## popeye domain containing 3 (BVES), Equus caballus

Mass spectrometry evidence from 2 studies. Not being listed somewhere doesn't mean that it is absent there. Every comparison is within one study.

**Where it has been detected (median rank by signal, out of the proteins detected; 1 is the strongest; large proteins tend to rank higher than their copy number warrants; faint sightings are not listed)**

- right ventricle; no. 1000 of 4600 (1 study)
- left atrium; no. 1000 of 4500 (1 study)
- left ventricle; no. 1300 of 3600 (2 studies, 840 to 1800)
- right atrium; no. 1600 of 4800 (1 study)